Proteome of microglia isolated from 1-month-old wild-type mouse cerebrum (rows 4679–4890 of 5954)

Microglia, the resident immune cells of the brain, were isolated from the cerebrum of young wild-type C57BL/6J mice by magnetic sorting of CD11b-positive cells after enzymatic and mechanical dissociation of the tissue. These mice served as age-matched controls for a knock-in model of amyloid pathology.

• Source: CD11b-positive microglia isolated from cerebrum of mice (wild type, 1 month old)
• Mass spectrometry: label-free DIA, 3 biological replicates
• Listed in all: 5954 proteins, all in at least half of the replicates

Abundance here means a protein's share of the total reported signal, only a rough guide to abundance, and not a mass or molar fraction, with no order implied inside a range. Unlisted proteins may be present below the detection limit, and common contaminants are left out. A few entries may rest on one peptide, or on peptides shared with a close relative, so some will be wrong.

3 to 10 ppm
gene,description
Abcd2,ATP-binding cassette sub-family D member 2
Abcd4,Lysosomal cobalamin transporter ABCD4
Acsbg1,Long-chain-fatty-acid--CoA ligase ACSBG1
Afdn,Afadin
Akap5,A-kinase anchor protein 5
Aplp2,Amyloid beta precursor like protein 2
Arfrp1,ADP-ribosylation factor-related protein 1
Ark2n,Protein ARK2N
Arln,Sarcoplasmic/endoplasmic reticulum calcium ATPase regulator ARLN
Atg2a,Autophagy-related protein 2 homolog A
Bod1l,Biorientation of chromosomes in cell division protein 1-like 1
Brat1,Integrator complex assembly factor BRAT1
Brix1,Ribosome biogenesis protein BRX1 homolog
Bud23,18S rRNA (guanine-N(7))-methyltransferase
Ca14,Carbonic anhydrase 14
Camkk2,Calcium/calmodulin-dependent protein kinase kinase 2
Carmil1,F-actin-uncapping protein LRRC16A
Casp9,Caspase-9
Ccnk,Cyclin-K
Cd14,Monocyte differentiation antigen CD14
Cd86,T-lymphocyte activation antigen CD86
Cd99l2,CD99 antigen-like protein 2
Cdk2,Cyclin-dependent kinase 2
Cdkal1,Threonylcarbamoyladenosine tRNA methylthiotransferase
Cerk,Ceramide kinase
Cfap36,Cilia- and flagella-associated protein 36
Cfap418,Cilia- and flagella-associated protein 418
Chchd7,Coiled-coil-helix-coiled-coil-helix domain-containing protein 7
Chn1,N-chimaerin
Cnot10,CCR4-NOT transcription complex subunit 10
Coa6,Cytochrome c oxidase assembly factor 6 homolog
Cog3,Conserved oligomeric Golgi complex subunit 3
Cox15,Heme A synthase COX15
Ctdsp1,Carboxy-terminal domain RNA polymerase II polypeptide A small phosphatase 1
Ctnna2,Catenin alpha-2
Cuedc2,CUE domain-containing protein 2
Cyb561d2,Transmembrane reductase CYB561D2
Dapp1,Dual adapter for phosphotyrosine and 3-phosphotyrosine and 3-phosphoinositide
Dcp2,m7GpppN-mRNA hydrolase
Dcun1d2,DCN1-like protein 2
Ddx20,Probable ATP-dependent RNA helicase DDX20
Ddx31,ATP-dependent DNA helicase DDX31
Dennd5a,DENN domain-containing protein 5A
Dnajc16,DnaJ homolog subfamily C member 16
Dnajc17,DnaJ homolog subfamily C member 17
Dpp6,A-type potassium channel modulatory protein DPP6
Edc3,Enhancer of mRNA-decapping protein 3
Eif4ebp2,Eukaryotic translation initiation factor 4E-binding protein 2
Elp4,Elongator complex protein 4
Eml1,Echinoderm microtubule-associated protein-like 1
Epha4,Ephrin type-A receptor 4
Ergic2,Endoplasmic reticulum-Golgi intermediate compartment protein 2
Esam,Endothelial cell-selective adhesion molecule
Etv6,Transcription factor ETV6
F8a1,40-kDa huntingtin-associated protein
Fam118b,Protein FAM118B
Fyco1,FYVE and coiled-coil domain-containing protein 1
Galnt4,Polypeptide N-acetylgalactosaminyltransferase 4
Gas7,Growth arrest-specific protein 7
Gatb,"Glutamyl-tRNA(Gln) amidotransferase subunit B, mitochondrial"
Gbp5,Guanylate-binding protein 5
Gcc1,GRIP and coiled-coil domain-containing protein 1
Gdap2,Ganglioside-induced differentiation-associated protein 2
Gemin5,Gem-associated protein 5
Gmeb1,Glucocorticoid modulatory element-binding protein 1
Golga4,Golgin subfamily A member 4
Gpalpp1,GPALPP motifs-containing protein 1
Gria1,Glutamate receptor 1
Gria2,Glutamate receptor 2
Grm3,Metabotropic glutamate receptor 3
Grsf1,G-rich sequence factor 1
Gzma,Granzyme A
Haao,"3-hydroxyanthranilate 3,4-dioxygenase"
Hmgcs1,"Hydroxymethylglutaryl-CoA synthase, cytoplasmic"
Hs2st1,Heparan sulfate 2-O-sulfotransferase 1
Hycc1,Hyccin
Impact,Protein IMPACT
Inpp4a,Inositol polyphosphate-4-phosphatase type I A
Ints10,Integrator complex subunit 10
Ints11,Integrator complex subunit 11
Iqgap2,Ras GTPase-activating-like protein IQGAP2
Irf9,Interferon regulatory factor 9
Isca1,"Iron-sulfur cluster assembly 1 homolog, mitochondrial"
Kif21a,Kinesin-like protein KIF21A
Krit1,Krev interaction trapped protein 1
Lancl2,LanC-like protein 2
Lat2,Linker for activation of T-cells family member 2
Lbh,Protein LBH
Leprot,Leptin receptor gene-related protein
Lgals8,Galectin-8
Macrod2,ADP-ribose glycohydrolase MACROD2
Map3k20,Mitogen-activated protein kinase kinase kinase 20
Map4k2,Mitogen-activated protein kinase kinase kinase kinase 2
Map4k5,Mitogen-activated protein kinase kinase kinase kinase 5
Mblac2,Acyl-coenzyme A thioesterase MBLAC2
Mettl13,eEF1A lysine and N-terminal methyltransferase
Mgat2,"Alpha-1,6-mannosyl-glycoprotein 2-beta-N-acetylglucosaminyltransferase"
Mif4gd,MIF4G domain-containing protein
Mipep,Mitochondrial intermediate peptidase
Mlx,Max-like protein X
Mmaa,"Methylmalonic aciduria type A homolog, mitochondrial"
Mov10,Putative helicase MOV-10
Mpp7,MAGUK p55 subfamily member 7
Mrpl13,Large ribosomal subunit protein uL13m
Mrpl2,Large ribosomal subunit protein uL2m
Mrpl41,Large ribosomal subunit protein mL41
Mrpl55,Large ribosomal subunit protein mL55
Mrps30,Large ribosomal subunit protein mL65
Mta1,Metastasis-associated protein MTA1
Mtm1,Myotubularin
Mtmr10,Myotubularin-related protein 10
Mvk,Mevalonate kinase
Ncam1,Neural cell adhesion molecule 1
Ncor1,Nuclear receptor corepressor 1
Ndufaf3,NADH dehydrogenase [ubiquinone] 1 alpha subcomplex assembly factor 3
Nell2,Protein kinase C-binding protein NELL2
Nfkbie,NF-kappa-B inhibitor epsilon
Nid1,Nidogen-1
Nipbl,Nipped-B-like protein
Ntmt1,N-terminal Xaa-Pro-Lys N-methyltransferase 1
Nufip2,FMR1-interacting protein NUFIP2
Ogfrl1,Opioid growth factor receptor-like protein 1
P10404,MLV-related proviral Env polyprotein
Pak1ip1,p21-activated protein kinase-interacting protein 1
Pank3,Pantothenate kinase 3
Parg,Poly(ADP-ribose) glycohydrolase
Pcp4l1,Purkinje cell protein 4-like protein 1
Pdlim1,PDZ and LIM domain protein 1
Pelo,Protein pelota homolog
Pgpep1,Pyroglutamyl-peptidase 1
Phf11,PHD finger protein 11
Pi4kb,Phosphatidylinositol 4-kinase beta
Pigb,"GPI alpha-1,2-mannosyltransferase 3"
Plpp6,Polyisoprenoid diphosphate/phosphate phosphohydrolase PLPP6
Pml,Protein PML
Pom121,Nuclear envelope pore membrane protein POM 121
Ppfia3,Liprin-alpha-3
Ppm1e,Protein phosphatase 1E
Pptc7,Protein phosphatase PTC7 homolog
Prag1,Inactive tyrosine-protein kinase PRAG1
Prune2,Protein prune homolog 2
Psmg3,Proteasome assembly chaperone 3
Ptpn2,Tyrosine-protein phosphatase non-receptor type 2
Pym1,Partner of Y14 and mago
Q3U7U4,Transmembrane protein C1orf162 homolog
Q8C5K5,Uncharacterized protein CXorf38 homolog
Q9CRC3,UPF0235 protein C15orf40 homolog
Q9CRW3,UPF0538 protein C2orf76 homolog
Q9D7E4,UPF0449 protein C19orf25 homolog
Qtrt1,Queuine tRNA-ribosyltransferase catalytic subunit 1
Rab23,Ras-related protein Rab-23
Ralbp1,RalA-binding protein 1
Ralgapa1,Ral GTPase-activating protein subunit alpha-1
Rars2,"Probable arginine--tRNA ligase, mitochondrial"
Rbmxl1,"RNA binding motif protein, X-linked-like-1"
Rcbtb2,RCC1 and BTB domain-containing protein 2
Rfc5,Replication factor C subunit 5
Rgs2,Regulator of G-protein signaling 2
Rnaseh2a,Ribonuclease H2 subunit A
Rnaseh2b,Ribonuclease H2 subunit B
Rnf181,E3 ubiquitin-protein ligase RNF181
Rsrc2,Arginine/serine-rich coiled-coil protein 2
Rwdd4,RWD domain-containing protein 4
S100a1,Protein S100-A1
Sh3bp2,SH3 domain-binding protein 2
Shpk,Sedoheptulokinase
Sik3,Serine/threonine-protein kinase SIK3
Slc25a40,Mitochondrial glutathione transporter SLC25A40
Slc36a1,Proton-coupled amino acid transporter 1
Slc38a3,Sodium-coupled neutral amino acid transporter 3
Slc39a7,Zinc transporter SLC39A7
Slc50a1,Sugar transporter SWEET1
Slfn5,Schlafen family member 5
Slirp,"SRA stem-loop-interacting RNA-binding protein, mitochondrial"
Smad5,Mothers against decapentaplegic homolog 5
Smc2,Structural maintenance of chromosomes protein 2
Smpdl3b,Acid sphingomyelinase-like phosphodiesterase 3b
Snx24,Sorting nexin-24
Sp100,Nuclear autoantigen Sp-100
Stambpl1,AMSH-like protease
Stn1,CST complex subunit STN1
Svbp,Small vasohibin-binding protein
Syf2,Pre-mRNA-splicing factor SYF2
Taco1,Translational activator of cytochrome c oxidase 1
Tagap1/Cep43,T-cell activation GTPase-activating protein 1
Tbpl1,TATA box-binding protein-like 1
Thg1l,Probable tRNA(His) guanylyltransferase
Tigar,"Fructose-2,6-bisphosphatase TIGAR"
Tle5,TLE family member 5
Tmem168,Transmembrane protein 168
Tmem256,Transmembrane protein 256
Tmem35b,Transmembrane protein 35B
Tmem50b,Transmembrane protein 50B
Tnr,Tenascin-R
Tomm7,Mitochondrial import receptor subunit TOM7 homolog
Trabd,TraB domain-containing protein
Trmt10c,tRNA methyltransferase 10 homolog C
Trmu,Mitochondrial tRNA-specific 2-thiouridylase 1
Tsc22d1,TSC22 domain family protein 1
Tspan13,Tetraspanin-13
Tut1,Speckle targeted PIP5K1A-regulated poly(A) polymerase
Tut4,Terminal uridylyltransferase 4
Tyk2,Non-receptor tyrosine-protein kinase TYK2
Ugt8,2-hydroxyacylsphingosine 1-beta-galactosyltransferase
Unk,RING finger protein unkempt homolog
Upk1b,Uroplakin-1b
Usp30,Ubiquitin carboxyl-terminal hydrolase 30
Vmp1,Vacuole membrane protein 1
Xab2,Pre-mRNA-splicing factor SYF1
Yars2,"Tyrosine--tRNA ligase, mitochondrial"
Yy1,Transcriptional repressor protein YY1
Zw10,Centromere/kinetochore protein zw10 homolog